**Uncharacterized protein C19orf44 (C19orf44), Homo sapiens**

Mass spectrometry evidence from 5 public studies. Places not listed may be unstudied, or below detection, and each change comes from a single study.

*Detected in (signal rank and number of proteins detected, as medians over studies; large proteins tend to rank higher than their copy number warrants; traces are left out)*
  HEK293T cells	no. 4200 of 7000 (2 studies, 3700 to 4800)

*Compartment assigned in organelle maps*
  centrosome	HEK293 cells

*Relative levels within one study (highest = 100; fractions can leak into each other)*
  MN-60 cells 100, COG-LL-319h cells 64, MOLT-14 cells 63, NALM-16 cells 60, down to Jurkat cells 29

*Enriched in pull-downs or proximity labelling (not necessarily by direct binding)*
  APEX2 proximity-labelling streptavidin pull-downs from human U2OS Flp-In T-REx cells expressing mitochondria-anchored FRB-FIS1; APEX2-ULK1 wild type vs APEX2 alone, both tethered to mitochondria: quantified only in ULK1 wild-type (n=3)